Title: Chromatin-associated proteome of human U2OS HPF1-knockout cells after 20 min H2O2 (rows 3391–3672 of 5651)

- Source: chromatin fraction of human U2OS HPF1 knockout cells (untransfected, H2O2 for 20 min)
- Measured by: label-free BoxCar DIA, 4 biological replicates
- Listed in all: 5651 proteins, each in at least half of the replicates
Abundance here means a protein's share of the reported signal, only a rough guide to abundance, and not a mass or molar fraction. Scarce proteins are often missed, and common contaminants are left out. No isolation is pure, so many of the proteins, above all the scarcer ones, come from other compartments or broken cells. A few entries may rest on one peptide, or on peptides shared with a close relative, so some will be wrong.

rank	gene name	description	amount (ppm)	detected in
3391	KDM6B	Lysine-specific demethylase 6B	19	4/4
3392	COA3	Cytochrome c oxidase assembly factor 3 homolog, mitochondrial	19	4/4
3393	TXN2	Thioredoxin, mitochondrial	18	4/4
3394	WDFY1	WD repeat and FYVE domain-containing protein 1	18	4/4
3395	STIM1	Stromal interaction molecule 1	18	4/4
3396	DNAJB4	DnaJ homolog subfamily B member 4	18	4/4
3397	DNLZ	DNL-type zinc finger protein	18	3/4
3398	ANK2/AFG3L2	Ankyrin-2	18	4/4
3399	MED12	Mediator of RNA polymerase II transcription subunit 12	18	4/4
3400	SELENOH	Selenoprotein H	18	4/4
3401	TENT4B	Terminal nucleotidyltransferase 4B	18	4/4
3402	GNAI1	Guanine nucleotide-binding protein G(i) subunit alpha-1	18	4/4
3403	M6PR	Cation-dependent mannose-6-phosphate receptor	18	4/4
3404	MCM10	Protein MCM10 homolog	18	4/4
3405	PIMREG	Protein PIMREG	18	4/4
3406	SEC22A	Vesicle-trafficking protein SEC22a	18	4/4
3407	INO80B	INO80 complex subunit B	18	4/4
3408	MLLT4	Afadin	18	4/4
3409	ATP2B4	Plasma membrane calcium-transporting ATPase 4	18	4/4
3410	REST	RE1-silencing transcription factor	18	4/4
3411	MAGI3	Membrane-associated guanylate kinase, WW and PDZ domain-containing protein 3	18	4/4
3412	TWSG1	Twisted gastrulation protein homolog 1	18	4/4
3413	ATP2B1	Plasma membrane calcium-transporting ATPase 1	18	4/4
3414	ZBTB38	Zinc finger and BTB domain-containing protein 38	18	4/4
3415	MTRFR	Mitochondrial translation release factor in rescue	18	4/4
3416	MTIF3	Translation initiation factor IF-3, mitochondrial	18	4/4
3417	KIDINS220	Kinase D-interacting substrate of 220 kDa	18	4/4
3418	KMT5C	Histone-lysine N-methyltransferase KMT5C	18	4/4
3419	CARS1	Cysteine--tRNA ligase, cytoplasmic	18	4/4
3420	NSUN4	5-cytosine rRNA methyltransferase NSUN4	18	4/4
3421	TATDN1	Deoxyribonuclease TATDN1	18	4/4
3422	MINPP1	Multiple inositol polyphosphate phosphatase 1	18	4/4
3423	BLM	RecQ-like DNA helicase BLM	18	4/4
3424	NDC1	Nucleoporin NDC1	18	4/4
3425	RER1	Protein RER1	18	4/4
3426	PTGR3	Prostaglandin reductase 3	18	4/4
3427	LIMD1	LIM domain-containing protein 1	18	4/4
3428	CUL2	Cullin-2	18	4/4
3429	ACTR5	Actin-related protein 5	18	4/4
3430	UBE4A	Ubiquitin conjugation factor E4 A	18	4/4
3431	PSMA6	Proteasome subunit alpha type-6	18	4/4
3432	SMAP1	Stromal membrane-associated protein 1	18	4/4
3433	COPS3	COP9 signalosome complex subunit 3	18	4/4
3434	USP54	Ubiquitin carboxyl-terminal hydrolase 54	18	4/4
3435	MED21	Mediator of RNA polymerase II transcription subunit 21	18	4/4
3436	MYH14	Myosin-14	18	4/4
3437	HAT1	Histone acetyltransferase type B catalytic subunit	18	4/4
3438	EIF4E2	Eukaryotic translation initiation factor 4E type 2	18	4/4
3439	KLC2	Kinesin light chain 2	18	4/4
3440	ZNF281	Zinc finger protein 281	18	4/4
3441	HMGCL	Hydroxymethylglutaryl-CoA lyase, mitochondrial	18	4/4
3442	GTF2H5	General transcription factor IIH subunit 5	18	4/4
3443	SPCS1	Signal peptidase complex subunit 1	18	4/4
3444	STAU2	Double-stranded RNA-binding protein Staufen homolog 2	18	4/4
3445	WDR5B	WD repeat-containing protein 5B	18	4/4
3446	CDK5RAP1	Mitochondrial tRNA methylthiotransferase CDK5RAP1	18	4/4
3447	ZCCHC17	Zinc finger CCHC domain-containing protein 17	18	4/4
3448	TSR1	Pre-rRNA-processing protein TSR1 homolog	18	4/4
3449	LAMB1	Laminin subunit beta-1	18	4/4
3450	GEMIN5	Gem-associated protein 5	18	4/4
3451	PRRC2C	Protein PRRC2C	18	4/4
3452	SCYL1	N-terminal kinase-like protein	18	4/4
3453	CKS1B	Cyclin-dependent kinases regulatory subunit 1	18	4/4
3454	PLAA	Phospholipase A-2-activating protein	18	4/4
3455	MED10	Mediator of RNA polymerase II transcription subunit 10	18	4/4
3456	VPS16	Vacuolar protein sorting-associated protein 16 homolog	18	4/4
3457	DCBLD1	Discoidin, CUB and LCCL domain-containing protein 1	18	4/4
3458	SNX8	Sorting nexin-8	18	4/4
3459	TMEM116	Transmembrane protein 116	18	4/4
3460	PPFIA1	Liprin-alpha-1	18	4/4
3461	LIG1	DNA ligase 1	18	4/4
3462	MED20	Mediator of RNA polymerase II transcription subunit 20	18	4/4
3463	ALG5	Dolichyl-phosphate beta-glucosyltransferase	18	4/4
3464	HMG20B	SWI/SNF-related matrix-associated actin-dependent regulator of chromatin subfamily E member 1-related	18	4/4
3465	PIAS1/PIAS2	E3 SUMO-protein ligase PIAS1	18	4/4
3466	ZNF609	Zinc finger protein 609	18	4/4
3467	IRF2	Interferon regulatory factor 2	18	4/4
3468	FOSL1	Fos-related antigen 1	18	4/4
3469	TMT1B	Thiol S-methyltransferase TMT1B	18	4/4
3470	PEX11B	Peroxisomal membrane protein 11B	18	4/4
3471	AKR1A1	Aldo-keto reductase family 1 member A1	18	4/4
3472	UBLCP1	Ubiquitin-like domain-containing CTD phosphatase 1	18	4/4
3473	PDCD6IP	Programmed cell death 6-interacting protein	18	4/4
3474	TEAD4	Transcriptional enhancer factor TEF-3	18	4/4
3475	ZHX1	Zinc fingers and homeoboxes protein 1	17	4/4
3476	UBAC2	Ubiquitin-associated domain-containing protein 2	17	4/4
3477	NR2F2	COUP transcription factor 2	17	4/4
3478	AEN	Apoptosis-enhancing nuclease	17	4/4
3479	SRI	Sorcin	17	4/4
3480	WASF1	Actin-binding protein WASF1	17	4/4
3481	BARD1	BRCA1-associated RING domain protein 1	17	4/4
3482	SHOC2	Leucine-rich repeat protein SHOC-2	17	4/4
3483	FARSA	Phenylalanine--tRNA ligase alpha subunit	17	4/4
3484	CCNQ	Cyclin-Q	17	4/4
3485	DPY19L1	Protein C-mannosyl-transferase DPY19L1	17	4/4
3486	ROR1	Inactive tyrosine-protein kinase transmembrane receptor ROR1	17	4/4
3487	MSL1	Male-specific lethal 1 homolog	17	4/4
3488	ERLEC1	Endoplasmic reticulum lectin 1	17	4/4
3489	SLC25A10	Mitochondrial dicarboxylate carrier	17	4/4
3490	LAMB3	Laminin subunit beta-3	17	4/4
3491	HPCAL1/NCALD/HPCA	Hippocalcin-like protein 1	17	4/4
3492	RAB27A	Ras-related protein Rab-27A	17	4/4
3493	FARP1	FERM, ARHGEF and pleckstrin domain-containing protein 1	17	4/4
3494	SATB2	DNA-binding protein SATB2	17	4/4
3495	CAT	Catalase	17	4/4
3496	ATAD1	Outer mitochondrial transmembrane helix translocase	17	4/4
3497	KDSR	3-ketodihydrosphingosine reductase	17	4/4
3498	PTN	Pleiotrophin	17	4/4
3499	GCN1	Stalled ribosome sensor GCN1	17	4/4
3500	ZFYVE21	Zinc finger FYVE domain-containing protein 21	17	4/4
3501	INPP5K	Inositol polyphosphate 5-phosphatase K	17	4/4
3502	CAMSAP2	Calmodulin-regulated spectrin-associated protein 2	17	4/4
3503	ICE1	Little elongation complex subunit 1	17	4/4
3504	ARL6IP6	ADP-ribosylation factor-like protein 6-interacting protein 6	17	4/4
3505	APTX	Aprataxin	17	4/4
3506	TRIM23	E3 ubiquitin-protein ligase TRIM23	17	2/4
3507	CD320	CD320 antigen	17	3/4
3508	DAXX	Death domain-associated protein 6	17	4/4
3509	MED27	Mediator of RNA polymerase II transcription subunit 27	17	4/4
3510	FAM91A1	Protein FAM91A1	17	4/4
3511	PIAS4	E3 SUMO-protein ligase PIAS4	17	4/4
3512	WASH3P/WASH2P	Putative WAS protein family homolog 3	17	4/4
3513	AUP1	Lipid droplet-regulating VLDL assembly factor AUP1	17	4/4
3514	ZBTB20	Zinc finger and BTB domain-containing protein 20	17	4/4
3515	UBA52	Ubiquitin-ribosomal protein eL40 fusion protein	17	4/4
3516	NEGR1	Neuronal growth regulator 1	17	4/4
3517	SNX2	Sorting nexin-2	17	4/4
3518	FRMD8/FRMD8P1	FERM domain-containing protein 8	17	4/4
3519	VKORC1L1	Vitamin K epoxide reductase complex subunit 1-like protein 1	17	4/4
3520	KDM1B	Lysine-specific histone demethylase 2	17	4/4
3521	PTPRG	Receptor-type tyrosine-protein phosphatase gamma	17	4/4
3522	PSMA3	Proteasome subunit alpha type-3	17	4/4
3523	TBC1D10B	TBC1 domain family member 10B	17	4/4
3524	CCDC85C	Coiled-coil domain-containing protein 85C	17	4/4
3525	CRELD1	Protein disulfide isomerase CRELD1	17	4/4
3526	SGTA	Small glutamine-rich tetratricopeptide repeat-containing protein alpha	17	4/4
3527	ANKRD28	Serine/threonine-protein phosphatase 6 regulatory ankyrin repeat subunit A	17	3/4
3528	NDUFAF3	NADH dehydrogenase [ubiquinone] 1 alpha subcomplex assembly factor 3	17	4/4
3529	STX3	Syntaxin-3	17	4/4
3530	ATF3	Cyclic AMP-dependent transcription factor ATF-3	17	4/4
3531	ATP6V1D	V-type proton ATPase subunit D	17	4/4
3532	RHOT2	Mitochondrial Rho GTPase 2	17	4/4
3533	SETMAR	Histone-lysine N-methyltransferase SETMAR	17	4/4
3534	PIAS2/PIAS3	E3 SUMO-protein ligase PIAS2	17	4/4
3535	MPST	3-mercaptopyruvate sulfurtransferase	17	4/4
3536	SCOC	Short coiled-coil protein	17	4/4
3537	CEBPD	CCAAT/enhancer-binding protein delta	17	4/4
3538	UGP2	UTP--glucose-1-phosphate uridylyltransferase	17	4/4
3539	ATP6V1H	V-type proton ATPase subunit H	17	4/4
3540	TMEM41B	Transmembrane protein 41B	17	4/4
3541	LAMP2	Lysosome-associated membrane glycoprotein 2	17	4/4
3542	RMDN3	Regulator of microtubule dynamics protein 3	17	4/4
3543	PKP4	Plakophilin-4	17	4/4
3544	BAZ2B	Bromodomain adjacent to zinc finger domain protein 2B	17	4/4
3545	CCNB2	G2/mitotic-specific cyclin-B2	17	4/4
3546	ZSCAN21	Zinc finger and SCAN domain-containing protein 21	17	4/4
3547	TIMM21	Mitochondrial import inner membrane translocase subunit Tim21	17	4/4
3548	PCIF1	mRNA (2'-O-methyladenosine-N(6)-)-methyltransferase	17	4/4
3549	RFT1	Man(5)GlcNAc(2)-PP-dolichol translocation protein RFT1	17	2/4
3550	PARP9	Protein mono-ADP-ribosyltransferase PARP9	17	4/4
3551	DGCR8	Microprocessor complex subunit DGCR8	17	4/4
3552	PTK2	Focal adhesion kinase 1	17	4/4
3553	LARP4	La-related protein 4	17	4/4
3554	ARPIN	Arpin	17	4/4
3555	RECQL5	ATP-dependent DNA helicase Q5	17	4/4
3556	NSL1	Kinetochore-associated protein NSL1 homolog	16	4/4
3557	TNIK	TRAF2 and NCK-interacting protein kinase	16	4/4
3558	STX5	Syntaxin-5	16	4/4
3559	EDN3	Endothelin-3	16	4/4
3560	PIGBOS1	Protein PIGBOS1	16	4/4
3561	PLCD1	1-phosphatidylinositol 4,5-bisphosphate phosphodiesterase delta-1	16	4/4
3562	FMNL3	Formin-like protein 3	16	4/4
3563	SMAD4	Mothers against decapentaplegic homolog 4	16	4/4
3564	NFASC	Neurofascin	16	4/4
3565	DNAJB14	DnaJ homolog subfamily B member 14	16	4/4
3566	FLYWCH1	FLYWCH-type zinc finger-containing protein 1	16	4/4
3567	EGFR	Epidermal growth factor receptor	16	4/4
3568	TOMM5	Mitochondrial import receptor subunit TOM5 homolog	16	4/4
3569	ABLIM2	Actin-binding LIM protein 2	16	4/4
3570	RSBN1L	Lysine-specific demethylase RSBN1L	16	4/4
3571	MED9	Mediator of RNA polymerase II transcription subunit 9	16	4/4
3572	CDC42BPB	Serine/threonine-protein kinase MRCK beta	16	4/4
3573	COX17	Cytochrome c oxidase copper chaperone	16	4/4
3574	NEK7	Serine/threonine-protein kinase Nek7	16	4/4
3575	TMEM9	Proton-transporting V-type ATPase complex assembly regulator TMEM9	16	4/4
3576	ISCA1	Iron-sulfur cluster assembly 1 homolog, mitochondrial	16	4/4
3577	GABPA	GA-binding protein alpha chain	16	4/4
3578	GFUS	GDP-L-fucose synthase	16	4/4
3579	LENG8	Leukocyte receptor cluster member 8	16	4/4
3580	ANP32E	Acidic leucine-rich nuclear phosphoprotein 32 family member E	16	4/4
3581	NOG	Noggin	16	4/4
3582	TMEM65	Transmembrane protein 65	16	4/4
3583	CTNNAL1	Alpha-catulin	16	4/4
3584	AHDC1	Transcription factor Gibbin	16	4/4
3585	TMED1	Transmembrane emp24 domain-containing protein 1	16	4/4
3586	FANCI	Fanconi anemia group I protein	16	4/4
3587	EIF2B2	Translation initiation factor eIF2B subunit beta	16	4/4
3588	MRPL57	Large ribosomal subunit protein mL63	16	4/4
3589	RAI1	Retinoic acid-induced protein 1	16	4/4
3590	ACAD11	Acyl-CoA dehydrogenase family member 11	16	4/4
3591	ZNF131	Zinc finger protein 131	16	4/4
3592	STX18	Syntaxin-18	16	4/4
3593	BCL2L1	Bcl-2-like protein 1	16	4/4
3594	GHRHR	Growth hormone-releasing hormone receptor	16	4/4
3595	NUF2	Kinetochore protein Nuf2	16	4/4
3596	TYMS	Thymidylate synthase	16	4/4
3597	VPS25	Vacuolar protein-sorting-associated protein 25	16	4/4
3598	GHITM	Growth hormone-inducible transmembrane protein	16	4/4
3599	PDCD4	Programmed cell death protein 4	16	4/4
3600	KANSL2	KAT8 regulatory NSL complex subunit 2	16	4/4
3601	SETD1A	Histone-lysine N-methyltransferase SETD1A	16	4/4
3602	NCAPG2	Condensin-2 complex subunit G2	16	4/4
3603	RP2	Protein XRP2	16	4/4
3604	RHOT1	Mitochondrial Rho GTPase 1	16	4/4
3605	CWF19L2	CWF19-like protein 2	16	4/4
3606	TAF1	Transcription initiation factor TFIID subunit 1	16	4/4
3607	STRN4	Striatin-4	16	4/4
3608	FECH	Ferrochelatase, mitochondrial	16	4/4
3609	CNOT3	CCR4-NOT transcription complex subunit 3	16	4/4
3610	MICA	MHC class I polypeptide-related sequence A	16	4/4
3611	MCEE	Methylmalonyl-CoA epimerase, mitochondrial	16	4/4
3612	SH3KBP1	SH3 domain-containing kinase-binding protein 1	16	4/4
3613	RMI1	RecQ-mediated genome instability protein 1	16	4/4
3614	NAA50	N-alpha-acetyltransferase 50	16	4/4
3615	SLC39A14	Metal cation symporter ZIP14	16	4/4
3616	H2BC1	Histone H2B type 1-A	16	4/4
3617	CXXC1	CXXC-type zinc finger protein 1	16	4/4
3618	RAB11FIP5	Rab11 family-interacting protein 5	16	4/4
3619	UBL4A	Ubiquitin-like protein 4A	16	4/4
3620	CD81	CD81 antigen	16	4/4
3621	CFAP45	Cilia- and flagella-associated protein 45	16	4/4
3622	C18orf21	UPF0711 protein C18orf21	16	4/4
3623	STAM2	Signal transducing adapter molecule 2	16	4/4
3624	MALSU1	Mitochondrial assembly of ribosomal large subunit protein 1	16	4/4
3625	MEX3B	RNA-binding protein MEX3B	15	4/4
3626	GLRX3	Glutaredoxin-3	15	4/4
3627	C1orf167	Uncharacterized protein C1orf167	15	4/4
3628	POLR3A	DNA-directed RNA polymerase III subunit RPC1	15	4/4
3629	RRM1	Ribonucleoside-diphosphate reductase large subunit	15	4/4
3630	RAB23	Ras-related protein Rab-23	15	4/4
3631	UNC119B	Protein unc-119 homolog B	15	4/4
3632	ACTR1A	Alpha-centractin	15	4/4
3633	DCTN6	Dynactin subunit 6	15	4/4
3634	ING4	Inhibitor of growth protein 4	15	4/4
3635	EIF2B3	Translation initiation factor eIF2B subunit gamma	15	4/4
3636	MCM3AP	Germinal-center associated nuclear protein	15	4/4
3637	UBXN1	UBX domain-containing protein 1	15	4/4
3638	TFDP1	Transcription factor Dp-1	15	4/4
3639	SLC38A2	Sodium-coupled neutral amino acid symporter 2	15	4/4
3640	ZC3H8	Zinc finger CCCH domain-containing protein 8	15	4/4
3641	MMAB	Corrinoid adenosyltransferase MMAB	15	4/4
3642	ERCC4	DNA repair endonuclease XPF	15	4/4
3643	LENG1	Leukocyte receptor cluster member 1	15	3/4
3644	UBE2S	Ubiquitin-conjugating enzyme E2 S	15	4/4
3645	ACOT7	Cytosolic acyl coenzyme A thioester hydrolase	15	4/4
3646	FHOD1	FH1/FH2 domain-containing protein 1	15	3/4
3647	DYNLT1	Dynein light chain Tctex-type 1	15	3/4
3648	TPRN	Taperin	15	4/4
3649	AP3M1	AP-3 complex subunit mu-1	15	4/4
3650	KMT5B	Histone-lysine N-methyltransferase KMT5B	15	4/4
3651	DNAJC2	DnaJ homolog subfamily C member 2	15	4/4
3652	NEO1	Neogenin	15	3/4
3653	CHCHD5	Coiled-coil-helix-coiled-coil-helix domain-containing protein 5	15	4/4
3654	MTARC1	Mitochondrial amidoxime-reducing component 1	15	4/4
3655	TP53RK	EKC/KEOPS complex subunit TP53RK	15	3/4
3656	CCDC97	Coiled-coil domain-containing protein 97	15	4/4
3657	PSMB1	Proteasome subunit beta type-1	15	4/4
3658	PPP4R2	Serine/threonine-protein phosphatase 4 regulatory subunit 2	15	4/4
3659	NR2C1	Nuclear receptor subfamily 2 group C member 1	15	4/4
3660	TTF1	Transcription termination factor 1	15	4/4
3661	PLAT	Tissue-type plasminogen activator	15	4/4
3662	ZBTB7A	Zinc finger and BTB domain-containing protein 7A	15	4/4
3663	CCM2	Cerebral cavernous malformations 2 protein	15	4/4
3664	HELLS	Lymphoid-specific helicase	15	4/4
3665	NGRN	Neugrin	15	4/4
3666	PRR12	Proline-rich protein 12	15	4/4
3667	SSBP3	Single-stranded DNA-binding protein 3	15	3/4
3668	CHMP2B	Charged multivesicular body protein 2b	15	4/4
3669	EXTL2	Exostosin-like 2	15	4/4
3670	SRM	Spermidine synthase	15	3/4
3671	HSP90AB2P	Putative heat shock protein HSP 90-beta 2	15	2/4
3672	RSU1	Ras suppressor protein 1	15	4/4